# MTPN (Myotrophin) in Sus scrofa

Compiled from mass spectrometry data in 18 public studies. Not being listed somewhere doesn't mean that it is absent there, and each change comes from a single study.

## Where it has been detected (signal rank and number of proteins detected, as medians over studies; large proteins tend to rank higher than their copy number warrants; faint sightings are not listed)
• fermented sausage (Sus scrofa with Lactococcus lactis) — no. 240 of 1900 (1 study)
• lung — no. 490 of 4600 (1 study)
• heart left ventricle — no. 490 of 3500 (1 study)
• proximal colon — no. 500 of 3500 (1 study)
• cerebral cortex — no. 610 of 4600 (1 study)
• skeletal muscle — no. 510 of 3000 (1 study)
• pancreatic ductal organoids — no. 1200 of 8300 (1 study)
• caudate nucleus — no. 1000 of 5100 (1 study)
• airway leukocytes — no. 710 of 2400 (1 study)
• distal colon — no. 830 of 3200 (1 study)
• lung lower lobe — no. 880 of 3200 (1 study)
• endometrium — no. 1200 of 5100 (1 study)
• lung — no. 800 of 2400 (1 study)
• lung upper lobe — no. 990 of 2900 (1 study)
• longissimus dorsi muscle — no. 1400 of 5100 (1 study)
• pancreas — no. 1700 of 6500 (2 studies, 1200 to 2200)
• heart — no. 1000 of 2400 (1 study)
• duodenum — no. 1400 of 3500 (1 study)
• vocal fold — no. 1000 of 1600 (1 study)
• IPEC-J2 cells (Sus scrofa with Salmonella enterica) — no. 1200 of 2100 (1 study)
• artery — no. 1400 of 2100 (1 study)
• anterior pituitary cells — no. 4100 of 6400 (1 study)

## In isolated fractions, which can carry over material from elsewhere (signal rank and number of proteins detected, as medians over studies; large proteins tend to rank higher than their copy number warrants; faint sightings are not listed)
• artery, decellularized extracellular matrix — no. 450 of 2400 (1 study)

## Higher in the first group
• 6 months vs 0 months old, large-body Lijiang pigs, in longissimus dorsi muscle of large-body Lijiang pigs: 1.6-fold (n=3)
• 6 months vs 0 months old, small-body Lijiang pigs, in longissimus dorsi muscle of small-body Lijiang pigs: 2-fold (n=3)